**HACD1 Very-long-chain (3R)-3-hydroxyacyl-CoA dehydratase 1 in Homo sapiens**

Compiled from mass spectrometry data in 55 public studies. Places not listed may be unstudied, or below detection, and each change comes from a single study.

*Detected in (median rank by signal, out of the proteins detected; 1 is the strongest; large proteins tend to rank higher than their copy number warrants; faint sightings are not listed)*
• skeletal muscle: #1200 of 3100 (8 studies, middle half 1100 to 1500)
• skeletal muscle fibers: #1000 of 2200 (4 studies, 650 to 1400)
• heart: #1600 of 4200 (1 study)
• muscle-tendon tissue: #1500 of 3000 (1 study)
• type 2 skeletal muscle fibers: #1200 of 1900 (1 study)
• myocardium: #2100 of 6000 (1 study)
• left ventricle: #2500 of 6200 (3 studies, 1900 to 2900)
• soleus muscle: #2500 of 5800 (1 study)
• interventricular septum: #2700 of 5400 (1 study)
• iPSC-derived cardiomyocytes: #2700 of 4900 (2 studies, 1800 to 3500)
• iPSC-derived cardiac cells: #3500 of 6800 (1 study)
• BT-20 cells: #4100 of 8100 (1 study)
• hepatic stellate cells: #4000 of 6400 (1 study)
• HFFF-TERT fibroblasts (Homo sapiens with Human betaherpesvirus 5): #4200 of 7000 (2 studies, 3800 to 4700)
• OV231 cells: #4400 of 7200 (1 study)
• cardiac organoids: #4300 of 6600 (1 study)
• SH-SY5Y cells: #5200 of 8400 (3 studies, 2700 to 6500)
• IMR-90 cells: #5100 of 7500 (1 study)
• MEL202 R625G-DEG cells: #5500 of 7900 (1 study)
• 1321N1 cells: #7100 of 11000 (1 study)
• SK-MEL-28 cells: #7500 of 11000 (1 study)

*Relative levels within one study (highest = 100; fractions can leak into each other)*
• soft tissue cancer cell lines 100, lung cancer cell lines 77, central nervous system cancer cell lines 66, upper aerodigestive tract cancer cell lines 60, down to prostate cancer cell lines 24
• MDA-MB-157 cells 100, BT-20 cells 64, HCC1143 cells 45, SUM149PT cells 36, down to T47D cells 16
• Kasumi-9 cells 100, SUP-B15 cells 82, P30-OHKUBO cells 62, NALM-6 cells 52, down to ALL-PO cells 13

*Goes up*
• covalent PIN1 inhibitor CL74 vs DMSO — cultured human cells — 1.4-fold (n=2)
• day 60 vs day 5 of maturation, wild type — human iPSC-derived cardiomyocytes — 9.6-fold (n=3)
• day 60 vs day 5 of maturation, cTnC D65A mutant — human iPSC-derived cardiomyocytes — 26-fold (n=3)
• iPSC-derived endothelial cells (day 21) vs undifferentiated iPSCs — human iPSC-derived endothelial cells vs human induced pluripotent stem cells — 3.5-fold (n=3)
• day 7 of differentiation vs day 0 iPSCs — human Ff-I01 iPSCs differentiated into hepatocyte-like cells in 2D culture — 2.8-fold (n=3)
• day 13 of differentiation vs day 0 iPSCs — human Ff-I01 iPSCs differentiated into hepatocyte-like cells in 2D culture — 2.9-fold (n=3)
• A-83-01 vs no inhibitor, both with TGFb — human LX2 hepatic stellate cells — 2.2-fold (n=3)
• long-term estrogen-deprived (LTED) vs parental, both serum-starved and unstimulated — human MCF7 breast cancer cells — 2.7-fold (n=3)
• long-term estrogen deprivation vs parental regular medium — human MCF7 breast cancer cells — 4-fold (n=3)
• IGF1 supplementation vs none, day 3 of differentiation — primary human myotubes differentiated in culture from skeletal muscle myoblasts in serum-free medium — 2.1-fold (n=4)
• IGF1 supplementation vs none, day 5 of differentiation — primary human myotubes differentiated in culture from skeletal muscle myoblasts in serum-free medium — 1.6-fold (n=4)
• day 10 vs day 1 of differentiation, without IGF1 — primary human myotubes differentiated in culture from skeletal muscle myoblasts in serum-free medium — 3.1-fold (n=4)
• day 10 vs day 1 of differentiation, with IGF1 — primary human myotubes differentiated in culture from skeletal muscle myoblasts in serum-free medium — 3.6-fold (n=4)

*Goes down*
• hESC-macrophage engraftment vs no macrophages, day 3 — engineered cardiac microtissues from human embryonic stem cell-derived cardiomyocytes and fibroblasts — 1.7-fold (n=7)
• embryoid body differentiation vs undifferentiated stem cells — embryoid bodies differentiated from human HS980 embryonic stem cells vs human HS980 embryonic stem cells — 1.4-fold (n=3)
• Ngn2-induced neurons (18 days) vs hiPSCs — human hiPSC-derived Ngn2-induced neurons vs human hiPSCs — 11-fold (n=2)
• iPSC 201B7 vs parental dermal fibroblasts — human induced pluripotent stem cells 201B7 vs human dermal fibroblasts HDF1388 in culture — 3.5-fold (n=3)
• 48 h after enzymatic dissociation vs undissociated monolayer — human induced pluripotent stem cell-derived retinal pigment epithelium monolayers — 1.4-fold (n=3)
• differentiation for 10 days vs undifferentiated, wild type — human SH-SY5Y neuroblastoma cells — 1.7-fold (n=3)
• 8 weeks of resistance training vs before training, type II fibers — pooled type II muscle fibers from skeletal muscle of women — 1.5-fold (n=12)

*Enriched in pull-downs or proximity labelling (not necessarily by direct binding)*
• TurboID-TMEM120A vs TurboID-NES — streptavidin pull-downs from ER membrane fractions of human HEK293T cells treated with oleic acid — 6.9-fold (n=3)
• OB-b3 probe vs parent compound OB-b alone — streptavidin-type (NeutrAvidin) enrichment of probe-labelled proteins from human SJSA-1 cells — quantified only in probe (n=4)

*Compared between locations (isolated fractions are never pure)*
• type II vs type I fibers, before training — Homo sapiens skeletal muscle — 1.5-fold higher (n=12)

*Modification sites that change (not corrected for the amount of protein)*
• S30 phosphorylation (B0YJ81): 10% serum (10 min) vs untreated — human DLD-1 cells — 3-fold higher (n=4)
• S30 phosphorylation (B0YJ81): 10% serum (10 min) vs untreated — human ML-1 cells — 17-fold higher (n=4)